## Uncharacterized protein (A0A287WHM1), Hordeum vulgare

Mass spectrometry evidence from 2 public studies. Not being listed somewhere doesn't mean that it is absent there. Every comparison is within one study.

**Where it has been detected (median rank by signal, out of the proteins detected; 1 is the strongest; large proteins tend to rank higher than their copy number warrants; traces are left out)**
root  rank 760 of 1900 (1 study)
shoot  rank 730 of 1800 (1 study)
root tip  rank 1400 of 3900 (1 study)

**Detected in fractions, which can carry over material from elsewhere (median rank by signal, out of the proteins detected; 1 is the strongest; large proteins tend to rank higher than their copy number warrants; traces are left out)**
root tip, chromosomes  rank 860 of 3400 (1 study)
root tip, chromosome-depleted fraction  rank 1100 of 4200 (1 study)